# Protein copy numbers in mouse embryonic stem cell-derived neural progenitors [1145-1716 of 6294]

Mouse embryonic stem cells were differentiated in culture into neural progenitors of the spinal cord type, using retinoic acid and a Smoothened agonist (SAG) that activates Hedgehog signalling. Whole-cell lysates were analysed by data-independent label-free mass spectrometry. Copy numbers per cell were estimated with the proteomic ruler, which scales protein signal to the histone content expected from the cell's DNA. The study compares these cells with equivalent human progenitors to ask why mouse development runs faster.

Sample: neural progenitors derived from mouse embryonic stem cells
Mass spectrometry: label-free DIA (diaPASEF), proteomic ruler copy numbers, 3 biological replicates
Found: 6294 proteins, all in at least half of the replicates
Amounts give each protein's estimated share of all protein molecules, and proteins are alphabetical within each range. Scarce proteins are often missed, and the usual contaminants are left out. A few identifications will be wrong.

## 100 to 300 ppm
3110082I17Rik
Aars1
Acaa1a
Acot13
Actn4
Actr1a/Actr1b
Adsl
Aifm1
Aip
Apool
Arl8b
Armc10
Atp1a1
Bcat1
Bccip
Brix1
Bud31
Ca2
Cand1
Carhsp1
Ccdc124
Cdc34
Cfap20
Cggbp1
Chmp3
Coro1c
Cpsf6
Crk
Cwc15
Denr
Dhx9
Dlat
Dlst
Eftud2
Eif1a
Eif2a
Eif3a
Eif3l
Elp3
Exosc1
Exosc5
Fabp7
Fads2
Fam32a
Fubp3
Ganab
Gatad2a
Get4
Gfus
Gm50478
Gps1
Hadhb
Hars1
Hpf1
Hsph1
Ipo5
Jagn1
Lig1
Lman2
Lmnb2
Lta4h
Lyrm2
Lztfl1
Map1lc3b
Mcm4
Mrps10
Mrps14
Mrps34
Mrps6
Msn
Mta2
Mtch1
Mtch2
Nans
Ndufa6
Ndufb1
Ndufb8
Ndufb9
Nfu1
Nmt1
Npc2
Nsa2
Nt5c
Nt5dc2
Nudt3
Nudt4
Nup37
Nup50
Nup62
Nxf1
Nxt1
Ola1
Osgep
Pabpc4
Pak2
Pdcd4
Pdcd6
Pgam5
Pitpnb
Polr1c
Ppp1r14b
Ppp1r2
Ppp2r2a
Prep
Prmt5
Prpf31
Psmd5
Psmg2
Pspc1
Ptpn2
Pwp1
Rab22a/Rab31
Rae1
Ralb
Rcn1
Rdh11
Rdx
Rex1bd
Rnmt
Rock1
Rwdd4
Sar1a
Sars1
Sdha
Sf3a1
Sgpl1
Sh3gl1
Slc25a1
Smarcb1
Spc24
Ssbp2/Ssbp3
Suclg2
Supt16h
Thoc3
Tmed2
Tmed4
Top1
Tpm1
Tpmt
Tprkb
Trnt1
Tsen15
Tspan6
Ttc1
Twf1
Ube2h
Ube2s
Ubtf
Ufc1
Unc119b
Wdr77
Yars
Zbtb8os

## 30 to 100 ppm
2610301B20Rik
A430005L14Rik
Aarsd1
Abcf2
Acadm
Acads
Adat1
Adk
Aif1l
Akr7a2
Aldh18a1
Aldh7a1
Aldh9a1
Ap1b1/Ap2b1
Ap2s1
Apip
Aplf
Apoo
Arfgap2
Arfrp1
Arhgap1
Arl1
Arl6
Arl6ip1
Asrgl1
Atad1
Atg4b
Atp2a2
Atp6v0d1
Atp6v1a
Atp6v1f
Bag2
Bcl7c
Bclaf1
Birc5
Bloc1s1
Borcs5
Bphl
Bri3bp
Cadm1
Carm1
Cars1
Cat
Ccdc12
Ccdc25
Ccs
Cd2bp2
Cdc123
Cdc5l
Cdca8
Cdipt
Cdk2
Cdkn2aipnl
Celf1
Cenpv
Cetn2
Chlsn
Ciapin1
Ckap4
Commd3
Copa
Cops3
Cops5
Cops6
Cops7a
Cops7b
Cox20
Cox6a1
Cpne1
Cpsf4
Crip2
Crmp1
Cryz
Csk
Csnk1a1
Csnk2a2
Csrp2
Ctnna1
Ctnnbl1
Ctps1
Cttn
Dap3
Dazap1
Dbnl
Dck
Ddb1
Ddi2
Ddx1
Dhcr7
Dhrs4
Dimt1
Dkc1
Dnajb11
Dnajc19
Dnajc24
Dnajc7
Dnm1l
Dpf2
Drap1
Dync1li1
Dync1li2
Eif1b
Eif2b2
Eif2b4
Eif4b
Eif4e2
Eif4g2
Elp5
Emc4
Emc6
Emg1
Enoph1
Esd
Exosc2
Exosc6
Fads1
Faf2
Farsb
Fis1
Fkbp11
Fxr1
Gart
Gcat
Gcsh
Gdi1
Gins3
Gipc1
Gle1
Glud1
Gm49416
Gm55359
Gmpr2
Gnas
Golph3
Gon7
Gpn1
Grb10
Gsr
Gstm1
Gtf2b
Gtf2e1
Gtf2e2
Gtpbp4
Guk1
Hdac1
Hddc2
Hdgfl3
Hmg20a
Hmox2
Hnrnpll
Hnrnpul2
Hoxb8
Hyou1
Ier3ip1
Ifitm2
Ift25
Ift27
Igbp1
Ik
Ilk
Isca1
Isca2
Ist1
Isy1
Itgb1
Khdrbs3
Kif2a
Kif5b
Kpna3
Krr1
Lage3
Lrpap1
Lrrc47
Luc7l3
Lyar
Lypla2
Mak16
Manf
Map4
Mapk14
Mapk3
Mars1
Mbd3
Mcts2
Med10
Med20
Med22
Memo1
Metap1
Mettl3
Mocs2
Mpst
Mrpl11
Mrpl13
Mrpl22
Mrpl28
Mrpl33
Mrpl39
Mrpl40
Mrpl41
Mrpl43
Mrpl47
Mrpl49
Mrpl50
Mrpl58
Mrpl9
Mrps11
Mrps24
Mrps25
Mrps28
Mrps7
Mrrf
Msh2
Msmo1
Mta1
Mtdh
Mthfd1l
Mthfd2
Mvb12a
Mzt1
Naa40
Nae1
Naip1
Natd1
Naxe
Ncapg
Ndufa10
Ndufa11
Ndufa5
Ndufb7
Ndufs2
Ndufs5
Ndufs6
Ndufv1
Nelfe
Nenf
Nfyb
Nif3l1
Nifk
Nipsnap3b
Nle1
Nol7
Nop2
Nqo2
Nsmce2
Nt5c3b
Ntmt1
Nucb1
Nudt10/Nudt11
Nudt2
Nup35
Nup54
Nxn
Oard1
Oga
Oxsr1
Palld
Palm
Pam16
Papola
Pbx1
Pcbd1
Pcbd2
Pclaf
Pdcd2
Pds5a
Pdzd11
Pes1
Pex14
Pfas
Pgp
Phax
Phf6
Pitpna
Plaa
Plgrkt
Plin3
Plrg1
Pmpca
Pmvk
Pno1
Poldip2
Poldip3
Pole3
Polr2d
Polr2g
Pop4
Ppa2
Ppic
Ppie
Ppil3
Ppp1r8
Ppp2r5d
Ppp3r1
Ppp4r2
Prim1
Prkar1a
Prorsd1
Prpf4
Prpf6
Prps1
Prps1l1
Psmd2
Psme2
Ptp4a2/Ptp4a1
Ptpn11
Qtrt1
Rab11a
Rab23
Rab34
Rab35
Rab5a
Rab8b
Rab9a
Rbm17
Rbm7
Rbpms
Rcl1
Rcn2
Rer1
Rimoc1
Rnf114
Rnf2
Rnh1
Rpa1
Rpf2
Rpp30
Rragb/Rraga
Rrm1
Rrp7a
Rsl24d1
Rsu1
Rtn4
Rwdd1
Safb
Samm50
Scoc
Scpep1
Sdf2l1
Sdhc
Sec13
Sf3b1
Sf3b4
Ska2
Skic8
Slc16a1
Slc25a11
Slx9
Smad2/Smad3
Smap
Smarca1/Smarca5
Smarca5
Smarce1
Snw1
Snx5
Sox3
Spc25
Spryd4
Srp54
Srp68
Srsf11
Stx12
Sucla2
Tars1
Tfrc
Thoc7
Thop1
Thrap3
Tia1
Timm44
Tiprl
Tmco1
Tmed7
Tmem11
Tmem126a
Tmod3
Tmpo
Tmsb15b1
Tmx2
Tomm70
Top2a
Trap1
Trappc4
Tsn
Tsnax
Tsr2
Uap1l1
Ube2b
Ube2g1
Ube2r2
Ubqln1
Ubqln2
Ubqln4
Ubr7
Uck2
Uqcc2
Urod
Uso1
Usp10
Utp4
Uxt
Vamp4
Vars1
Vasp
Vat1
Washc3
Wbp2
Wdr1
Wdr12
Wdr43
Wdr5
Wdr82
Xpnpep1
Xpo1
Yipf5
Ythdf2
Zc3hav1l
Znf22
Zranb2